# Homo sapiens Polyamine deacetylase HDAC10 (HDAC10)

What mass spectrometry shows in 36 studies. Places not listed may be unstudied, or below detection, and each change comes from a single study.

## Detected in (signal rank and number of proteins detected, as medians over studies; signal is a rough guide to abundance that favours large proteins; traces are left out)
  AGS cells  #2000 of 5200 (2 studies, 1900 to 2100)
  iPSC-derived microglia  #3200 of 6500 (1 study)
  Huh7 cells  #4300 of 10000 (2 studies, 1800 to 6800)
  Jurkat cells  #3900 of 6500 (1 study)
  microglia  #4200 of 7200 (1 study)
  TEX cells  #4300 of 6800 (1 study)
  mesenchymal stem cells  #4300 of 6300 (1 study)
  MV4-11 cells  #4900 of 7400 (1 study)
  HMC3 cells  #5500 of 8200 (1 study)
  LS180 cells  #6300 of 11000 (1 study)
  RC-K8 cells  #5400 of 7800 (1 study)
  MDA-MB-468 cells  #7000 of 11000 (1 study)
  SK-MEL-28 cells  #7100 of 11000 (1 study)

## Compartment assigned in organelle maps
  cytosol  NCI-H1568 cells

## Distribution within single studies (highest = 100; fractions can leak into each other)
  haematopoietic and lymphoid cancer cell lines 100, biliary tract cancer cell lines 49, esophagus cancer cell lines 48, endometrium cancer cell lines 37, down to soft tissue cancer cell lines 19
  HCC70 cells 100, LCC2 cells 71, HCC1937 cells 69, HCC1569 cells 61, down to HCC1187 cells 26
  BT-20 cells 100, T47D cells 95, HCC1419 cells 91, HCC1143 cells 90, down to MDA-MB-157 cells 36
  SUM185PE cells 100, MDA-MB-453 cells 87, HCC1937 cells 53, HCC2157 cells 48, down to BT-549 cells 37
  TALL-104 cells 100, COG-LL-356h cells 71, COG-LL-402h cells 64, CCRF-SB cells 61, down to MN-60 cells 23

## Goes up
  primary B cells isolated from human peripheral blood and cultured; EBV infection (7 days) vs uninfected: 1.4× (n=3)
  primary B cells isolated from human peripheral blood and cultured; EBV infection (14 days) vs uninfected: 1.7× (n=3)
  primary B cells isolated from human peripheral blood and cultured; EBV infection (28 days) vs uninfected: 1.6× (n=3)
  embryoid bodies differentiated from human HS980 embryonic stem cells vs human HS980 embryonic stem cells; embryoid body differentiation vs undifferentiated stem cells: 1.5× (n=3)
  proliferative early-passage human IMR90 lung fibroblasts; serum starvation (0.01% FBS, 1 day) vs complete medium: 1.7× (n=3)
  human MCF7 breast cancer cells; long-term estrogen deprivation vs parental regular medium: 1.5× (n=3)
  human ReNcell neural stem cells differentiated into neurons; day 8 vs day 0 of neuronal induction, 2D culture: 2.2× (n=2)

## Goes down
  H9 human embryonic stem cells differentiating into induced neurons by NGN2 induction; day 4 vs day 0 of neuronal differentiation: 1.6× (n=2)
  H9 human embryonic stem cells differentiating into induced neurons by NGN2 induction; day 6 vs day 0 of neuronal differentiation: 1.9× (n=2)
  H9 human embryonic stem cells differentiating into induced neurons by NGN2 induction; day 8 vs day 0 of neuronal differentiation: 2× (n=2)
  H9 human embryonic stem cells differentiating into induced neurons by NGN2 induction; day 10 vs day 0 of neuronal differentiation: 2.8× (n=2)
  H9 human embryonic stem cells differentiating into induced neurons by NGN2 induction; day 12 vs day 0 of neuronal differentiation: 3.5× (n=2)
  human induced pluripotent stem cells 201B7 vs human dermal fibroblasts HDF1388 in culture; iPSC 201B7 vs parental dermal fibroblasts: 2.9× (n=3)
  early-stage non-small cell lung cancer tumours; large cell neuroendocrine carcinoma vs adenocarcinoma: 1.3× (n=10)
  human PSN1 pancreatic cancer cells; JNJ-64619178 plus indisulam (96 h) vs DMSO: 1.6× (n=8)
  human induced pluripotent stem cell-derived retinal pigment epithelium monolayers; 48 h after enzymatic dissociation vs undissociated monolayer: 1.5× (n=3)
  in vitro differentiated human SGBS adipocytes; 10 µM TBBPA vs DMSO (8 days): 1.7× (n=4)
  human U251 glioblastoma cells under continuous temozolomide treatment; temozolomide for 21 days vs untreated: 1.8× (n=5)

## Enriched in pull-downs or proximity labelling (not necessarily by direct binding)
  anti-GFP pull-downs from human HEK293T cells; ALMS1-sfGFP pull-down vs untagged control pull-down: 3.3× (n=7)
  streptavidin pull-downs of biotinylated proteins from human MCF-10A breast epithelial cells stably expressing BioID fusions; NEK5-BioID pull-down vs empty-vector BioID: quantified only in NEK5-BioID (n=3)
  pull-downs from a mixed lysate of human Jurkat, MCF-7, MV4-11 and SK-N-BE2 cells; DDR1 pY484 phosphopeptide pull-down vs blocked beads: 3.3× (n=14, technical repeats)
  anti-GFP pull-downs from the chromatin-enriched fraction of human U2OS cells expressing GFP-tagged proteins; GFP-CSB pull-down vs GFP-NLS alone: 2.3× (n=3)
  anti-GFP pull-downs from human U2OS (FRT) ALC1-knockout cells expressing GFP-tagged proteins; GFP-ALC1 pull-down vs GFP alone: 3.3× (n=4)

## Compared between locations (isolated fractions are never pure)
  Homo sapiens CD4+ T cells; nucleus vs cytosol, resting cells: 3.1× lower (n=3)
  Homo sapiens CD4+ T cells; membrane/organelle fraction vs cytosol, resting cells: 2.1× lower (n=3)

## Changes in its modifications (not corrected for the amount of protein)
  S368 phosphorylation (Q969S8): human cardiac myocytes (HCM) in culture; 10% serum (10 min) vs untreated: 22× higher (n=4)
  S368 phosphorylation (Q969S8): human skin-derived mast cells cultured from skin; SCF (8 min) vs untreated: quantified only in SCF 8 min (n=3)
  S368 phosphorylation (Q969S8): human skin-derived mast cells cultured from skin; SCF (30 min) vs untreated: quantified only in SCF 30 min (n=3)
  S368 phosphorylation (Q969S8): human skin-derived mast cells cultured from foreskin tissue; SCF (8 min) vs untreated: quantified only in SCF 8 min (n=3)
  S368 phosphorylation (Q969S8): human skin-derived mast cells cultured from foreskin tissue; SCF (30 min) vs untreated: quantified only in SCF 30 min (n=3)